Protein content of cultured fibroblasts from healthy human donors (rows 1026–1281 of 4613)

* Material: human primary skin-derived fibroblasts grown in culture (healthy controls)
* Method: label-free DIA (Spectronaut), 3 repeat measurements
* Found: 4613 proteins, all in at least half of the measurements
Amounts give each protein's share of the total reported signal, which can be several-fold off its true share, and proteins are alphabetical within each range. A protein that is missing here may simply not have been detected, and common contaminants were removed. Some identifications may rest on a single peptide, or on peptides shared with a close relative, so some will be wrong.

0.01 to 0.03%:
gene name	protein id	protein name
ACBD3	Q9H3P7	Golgi resident protein GCP60
ADRM1	Q16186	Proteasomal ubiquitin receptor ADRM1
ADSS2	P30520	Adenylosuccinate synthetase isozyme 2
AHSA1	O95433	Activator of 90 kDa heat shock protein ATPase homolog 1
AIFM1	O95831	Apoptosis-inducing factor 1, mitochondrial
AK1	P00568	Adenylate kinase isoenzyme 1
AKR1A1	P14550	Aldo-keto reductase family 1 member A1
ALDH1A3	P47895	Retinaldehyde dehydrogenase 3
ANP32A	P39687	Acidic leucine-rich nuclear phosphoprotein 32 family member A
AP1B1	Q10567	AP-1 complex subunit beta-1
AP1M1	Q9BXS5	AP-1 complex subunit mu-1
APPL2	Q8NEU8	DCC-interacting protein 13-beta
ARHGEF2	Q92974	Rho guanine nucleotide exchange factor 2
ARL1	P40616	ADP-ribosylation factor-like protein 1
ARL3	P36405	ADP-ribosylation factor-like protein 3
ARPC1A	Q92747	Actin-related protein 2/3 complex subunit 1A
ATP6V1A	P38606	V-type proton ATPase catalytic subunit A
BCAT1	P54687	Branched-chain-amino-acid aminotransferase, cytosolic
BCLAF1	Q9NYF8	Bcl-2-associated transcription factor 1
C1QBP	Q07021	Complement component 1 Q subcomponent-binding protein, mitochondrial
CAD	P27708	Multifunctional protein CAD
CAMK2D	Q13557	Calcium/calmodulin-dependent protein kinase type II subunit delta
CAT	P04040	Catalase
CCAR2	Q8N163	Cell cycle and apoptosis regulator protein 2
CCN1	O00622	CCN family member 1
CCPG1	Q9ULG6	Cell cycle progression protein 1
CDH13	P55290	Cadherin-13
CHMP2A	O43633	Charged multivesicular body protein 2a
CHMP2B	Q9UQN3	Charged multivesicular body protein 2b
CHMP4B	Q9H444	Charged multivesicular body protein 4b
CIRBP	Q14011	Cold-inducible RNA-binding protein
CISD2	Q8N5K1	CDGSH iron-sulfur domain-containing protein 2
CIT	O14578	Citron Rho-interacting kinase
CKB	P12277	Creatine kinase B-type
CLEC16A	Q2KHT3	Protein CLEC16A
COL8A1	P27658	Collagen alpha-1(VIII) chain
COPE	O14579	Coatomer subunit epsilon
COPG2	Q9UBF2	Coatomer subunit gamma-2
COPS5	Q92905	COP9 signalosome complex subunit 5
COPS8	Q99627	COP9 signalosome complex subunit 8
COX5B	P10606	Cytochrome c oxidase subunit 5B, mitochondrial
COX6B1	P14854	Cytochrome c oxidase subunit 6B1
CPNE3	O75131	Copine-3
CPT1A	P50416	Carnitine O-palmitoyltransferase 1, liver isoform
CSRP1	P21291	Cysteine and glycine-rich protein 1
CTPS1	P17812	CTP synthase 1
CTSL	P07711	Procathepsin L
CYB5B	O43169	Cytochrome b5 type B
CYP20A1	Q6UW02	Cytochrome P450 20A1
DAZAP1	Q96EP5	DAZ-associated protein 1
DBI	P07108	Acyl-CoA-binding protein
DDT	P30046	D-dopachrome decarboxylase
DDX3X	O00571	ATP-dependent RNA helicase DDX3X
DDX42	Q86XP3	ATP-dependent RNA helicase DDX42
DDX46	Q7L014	Probable ATP-dependent RNA helicase DDX46
DENR	O43583	Density-regulated protein
DHCR24	Q15392	Delta(24)-sterol reductase
DNAJB11	Q9UBS4	DnaJ homolog subfamily B member 11
DNASE2	O00115	Deoxyribonuclease-2-alpha
DNM1L	O00429	Dynamin-1-like protein
DPP4	P27487	Dipeptidyl peptidase 4
DRAP1	Q14919	Dr1-associated corepressor
DYNC1LI1	Q9Y6G9	Cytoplasmic dynein 1 light intermediate chain 1
EBNA1BP2	Q99848	Probable rRNA-processing protein EBP2
ECH1	Q13011	Delta(3,5)-Delta(2,4)-dienoyl-CoA isomerase, mitochondrial
ECI1	P42126	Enoyl-CoA delta isomerase 1, mitochondrial
EFHD2	Q96C19	EF-hand domain-containing protein D2
EIF2A	Q9BY44	Eukaryotic translation initiation factor 2A
EIF2S3	P41091	Eukaryotic translation initiation factor 2 subunit 3
EIF3K	Q9UBQ5	Eukaryotic translation initiation factor 3 subunit K
EIF4A2	Q14240	Eukaryotic initiation factor 4A-II
EIF5B	O60841	Eukaryotic translation initiation factor 5B
ENG	P17813	Endoglin
EPS8L2	Q9H6S3	Epidermal growth factor receptor kinase substrate 8-like protein 2
ERG28	Q9UKR5	Ergosterol biosynthetic protein 28 homolog
ERLIN1	O75477	Erlin-1
FABP3	P05413	Fatty acid-binding protein, heart
FABP5	Q01469	Fatty acid-binding protein 5
FAF2	Q96CS3	FAS-associated factor 2
FAM98A	Q8NCA5	Protein FAM98A
FUBP3	Q96I24	Far upstream element-binding protein 3
GAR1	Q9NY12	H/ACA ribonucleoprotein complex subunit 1
GDI1	P31150	Rab GDP dissociation inhibitor alpha
GLB1	P16278	Beta-galactosidase
GLO1	Q04760	Lactoylglutathione lyase
GLOD4	Q9HC38	Glyoxalase domain-containing protein 4
GLRX3	O76003	Glutaredoxin-3
GMFB	P60983	Glia maturation factor beta
GMPPB	Q9Y5P6	Mannose-1-phosphate guanylyltransferase catalytic subunit beta
GNA11	P29992	Guanine nucleotide-binding protein subunit alpha-11
GNAI3	P08754	Guanine nucleotide-binding protein G(i) subunit alpha-3
GPC1	P35052	Glypican-1
GPD2	P43304	Glycerol-3-phosphate dehydrogenase, mitochondrial
GPS1	Q13098	COP9 signalosome complex subunit 1
GPX7	Q96SL4	Glutathione peroxidase 7
GSPT1	P15170	Eukaryotic peptide chain release factor GTP-binding subunit ERF3A
GSR	P00390	Glutathione reductase, mitochondrial
HACD2	Q6Y1H2	Very-long-chain (3R)-3-hydroxyacyl-CoA dehydratase 2
HADH	Q16836	Hydroxyacyl-coenzyme A dehydrogenase, mitochondrial
HEXA	P06865	Beta-hexosaminidase subunit alpha
HGS	O14964	Hepatocyte growth factor-regulated tyrosine kinase substrate
HIBADH	P31937	3-hydroxyisobutyrate dehydrogenase, mitochondrial
HMGB3	O15347	High mobility group protein B3
HMOX1	P09601	Heme oxygenase 1
HOOK3	Q86VS8	Protein Hook homolog 3
HPRT1	P00492	Hypoxanthine-guanine phosphoribosyltransferase
IFI16	Q16666	Gamma-interferon-inducible protein 16
INA	Q16352	Alpha-internexin
ISLR	O14498	Immunoglobulin superfamily containing leucine-rich repeat protein
ITGA2	P17301	Integrin alpha-2
ITGA4	P13612	Integrin alpha-4
JPT2	Q9H910	Jupiter microtubule associated homolog 2
KANK2	Q63ZY3	KN motif and ankyrin repeat domain-containing protein 2
LAMC1	P11047	Laminin subunit gamma-1
LARP1	Q6PKG0	La-related protein 1
LMCD1	Q9NZU5	LIM and cysteine-rich domains protein 1
LONP1	P36776	Lon protease homolog, mitochondrial
LPXN	O60711	Leupaxin
LRPAP1	P30533	Alpha-2-macroglobulin receptor-associated protein
LSM3	P62310	U6 snRNA-associated Sm-like protein LSm3
LSS	P48449	Lanosterol synthase
MANF	P55145	Mesencephalic astrocyte-derived neurotrophic factor
MAT2B	Q9NZL9	Methionine adenosyltransferase 2 subunit beta
MCM7	P33993	DNA replication licensing factor MCM7
MFGE8	Q08431	Lactadherin
MGST2	Q99735	Microsomal glutathione S-transferase 2
MTCH1	Q9NZJ7	Mitochondrial carrier homolog 1
MTCH2	Q9Y6C9	Mitochondrial carrier homolog 2
MTHFD1L	Q6UB35	Monofunctional C1-tetrahydrofolate synthase, mitochondrial
MYH10	P35580	Myosin-10
NDRG1	Q92597	Protein NDRG1
NDUFA13	Q9P0J0	NADH dehydrogenase [ubiquinone] 1 alpha subcomplex subunit 13
NDUFB10	O96000	NADH dehydrogenase [ubiquinone] 1 beta subcomplex subunit 10
NDUFB4	O95168	NADH dehydrogenase [ubiquinone] 1 beta subcomplex subunit 4
NDUFB8	O95169	NADH dehydrogenase [ubiquinone] 1 beta subcomplex subunit 8, mitochondrial
NDUFV2	P19404	NADH dehydrogenase [ubiquinone] flavoprotein 2, mitochondrial
NIBAN1	Q9BZQ8	Protein Niban 1
NMT1	P30419	Glycylpeptide N-tetradecanoyltransferase 1
NSFL1C	Q9UNZ2	NSFL1 cofactor p47
NUDT21	O43809	Cleavage and polyadenylation specificity factor subunit 5
NUP93	Q8N1F7	Nuclear pore complex protein Nup93
P3H4	Q92791	Endoplasmic reticulum protein SC65
PACSIN2	Q9UNF0	Protein kinase C and casein kinase substrate in neurons protein 2
PAFAH1B2	P68402	Platelet-activating factor acetylhydrolase IB subunit alpha2
PAFAH1B3	Q15102	Platelet-activating factor acetylhydrolase IB subunit alpha1
PAICS	P22234	Bifunctional phosphoribosylaminoimidazole carboxylase/phosphoribosylaminoimidazole succinocarboxamide synthetase
PCMT1	P22061	Protein-L-isoaspartate(D-aspartate) O-methyltransferase
PDAP1	Q13442	28 kDa heat- and acid-stable phosphoprotein
PDCD10	Q9BUL8	Programmed cell death protein 10
PDGFRB	P09619	Platelet-derived growth factor receptor beta
PDLIM5	Q96HC4	PDZ and LIM domain protein 5
PEPD	P12955	Xaa-Pro dipeptidase
PFDN1	O60925	Prefoldin subunit 1
PGAM5	Q96HS1	Serine/threonine-protein phosphatase PGAM5, mitochondrial
PICALM	Q13492	Phosphatidylinositol-binding clathrin assembly protein
PITRM1	Q5JRX3	Presequence protease, mitochondrial
PMM2	O15305	Phosphomannomutase 2
PPP1CB	P62140	Serine/threonine-protein phosphatase PP1-beta catalytic subunit
PPP1CC	P36873	Serine/threonine-protein phosphatase PP1-gamma catalytic subunit
PRPS1	P60891	Ribose-phosphate pyrophosphokinase 1
PSAP	P07602	Prosaposin
PSMB3	P49720	Proteasome subunit beta type-3
PSMC5	P62195	26S proteasome regulatory subunit 8
PSMD9	O00233	26S proteasome non-ATPase regulatory subunit 9
PSPH	P78330	Phosphoserine phosphatase
RAB1A	P62820	Ras-related protein Rab-1A
RAB1B	Q9H0U4	Ras-related protein Rab-1B
RAB32	Q13637	Ras-related protein Rab-32
RAB5A	P20339	Ras-related protein Rab-5A
RAI14	Q9P0K7	Ankycorbin
RANGAP1	P46060	Ran GTPase-activating protein 1
RDH11	Q8TC12	Retinol dehydrogenase 11
RECK	O95980	Reversion-inducing cysteine-rich protein with Kazal motifs
RHEB	Q15382	GTP-binding protein Rheb
RIC8A	Q9NPQ8	Chaperone Ric-8A
RO60	P10155	RNA-binding protein RO60
RPA1	P27694	Replication protein A 70 kDa DNA-binding subunit
RPL26	P61254	Large ribosomal subunit protein uL24
RPL37A	P61513	Large ribosomal subunit protein eL43
RPS27	P42677	Small ribosomal subunit protein eS27
RRAS2	P62070	Ras-related protein R-Ras2
SARNP	P82979	SAP domain-containing ribonucleoprotein
SCCPDH	Q8NBX0	Saccharopine dehydrogenase-like oxidoreductase
SCFD1	Q8WVM8	Sec1 family domain-containing protein 1
SEC24D	O94855	Protein transport protein Sec24D
SERPINB2	P05120	Plasminogen activator inhibitor 2
SF3A1	Q15459	Splicing factor 3A subunit 1
SF3A3	Q12874	Splicing factor 3A subunit 3
SGCB	Q16585	Beta-sarcoglycan
SGCE	O43556	Epsilon-sarcoglycan
SLC16A3	O15427	Monocarboxylate transporter 4
SLIRP	Q9GZT3	SRA stem-loop-interacting RNA-binding protein, mitochondrial
SNRNP200	O75643	U5 small nuclear ribonucleoprotein 200 kDa helicase
SNRPF	P62306	Small nuclear ribonucleoprotein F
SNTB2	Q13425	Beta-2-syntrophin
SRP14	P37108	Signal recognition particle 14 kDa protein
SRP68	Q9UHB9	Signal recognition particle subunit SRP68
SSRP1	Q08945	FACT complex subunit SSRP1
STT3B	Q8TCJ2	Dolichyl-diphosphooligosaccharide--protein glycosyltransferase subunit STT3B
STXBP3	O00186	Syntaxin-binding protein 3
SUCLA2	Q9P2R7	Succinate--CoA ligase [ADP-forming] subunit beta, mitochondrial
SUGT1	Q9Y2Z0	Protein SGT1 homolog
SUN2	Q9UH99	SUN domain-containing protein 2
SUPT16H	Q9Y5B9	FACT complex subunit SPT16
SYNJ2BP	P57105	Synaptojanin-2-binding protein
TAP2	Q03519	Antigen peptide transporter 2
TECR	Q9NZ01	Very-long-chain enoyl-CoA reductase
TMCO1	Q9UM00	Calcium load-activated calcium channel
TMCO3	Q6UWJ1	Transmembrane and coiled-coil domain-containing protein 3
TMED2	Q15363	Transmembrane emp24 domain-containing protein 2
TMED5	Q9Y3A6	Transmembrane emp24 domain-containing protein 5
TMEM165	Q9HC07	Putative divalent cation/proton antiporter TMEM165
TMPO	P42167	Lamina-associated polypeptide 2, isoforms beta/gamma
TNPO1	Q92973	Transportin-1
TPT1	P13693	Translationally-controlled tumor protein
TRAP1	Q12931	Heat shock protein 75 kDa, mitochondrial
TWF1	Q12792	Twinfilin-1
TWF2	Q6IBS0	Twinfilin-2
UBA2	Q9UBT2	SUMO-activating enzyme subunit 2
UFM1	P61960	Ubiquitin-fold modifier 1
UQCRC2	P22695	Cytochrome b-c1 complex subunit 2, mitochondrial
VPS29	Q9UBQ0	Vacuolar protein sorting-associated protein 29
VPS4B	O75351	Vacuolar protein sorting-associated protein 4B
WARS1	P23381	Tryptophan--tRNA ligase, cytoplasmic
YBX3	P16989	Y-box-binding protein 3
YIF1B	Q5BJH7	Protein YIF1B
ZFPL1	O95159	Zinc finger protein-like 1

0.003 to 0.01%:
symbol	accession	protein
AKAP12	Q02952	A-kinase anchor protein 12
ARL6IP6	Q8N6S5	ADP-ribosylation factor-like protein 6-interacting protein 6
ARPC5L	Q9BPX5	Actin-related protein 2/3 complex subunit 5-like protein
CHMP3	Q9Y3E7	Charged multivesicular body protein 3
COL5A2	P05997	Collagen alpha-2(V) chain
COPS6	Q7L5N1	COP9 signalosome complex subunit 6
COPZ2	Q9P299	Coatomer subunit zeta-2
COQ9	O75208	Ubiquinone biosynthesis protein COQ9, mitochondrial
EMC6	Q9BV81	ER membrane protein complex subunit 6
EMC7	Q9NPA0	Endoplasmic reticulum membrane protein complex subunit 7
GNPDA1	P46926	Glucosamine-6-phosphate deaminase 1
HNRNPH2	P55795	Heterogeneous nuclear ribonucleoprotein H2
KTN1	Q86UP2	Kinectin
LAMTOR3	Q9UHA4	Ragulator complex protein LAMTOR3
LZIC	Q8WZA0	Protein LZIC
MAP2K1	Q02750	Dual specificity mitogen-activated protein kinase kinase 1
MAP4K4	O95819	Mitogen-activated protein kinase kinase kinase kinase 4
MYG1	Q9HB07	MYG1 exonuclease
NANS	Q9NR45	N-acetylneuraminate-9-phosphate synthase
NDUFB11	Q9NX14	NADH dehydrogenase [ubiquinone] 1 beta subcomplex subunit 11, mitochondrial
NUDT5	Q9UKK9	ADP-sugar pyrophosphatase
NUTF2	P61970	Nuclear transport factor 2
POFUT1	Q9H488	GDP-fucose protein O-fucosyltransferase 1
PRPF6	O94906	Pre-mRNA-processing factor 6
RAB21	Q9UL25	Ras-related protein Rab-21
RPL22L1	Q6P5R6	Ribosomal protein eL22-like
TIAL1	Q01085	Nucleolysin TIAR
TOMM70	O94826	Mitochondrial import receptor subunit TOM70
TOR1AIP1	Q5JTV8	Torsin-1A-interacting protein 1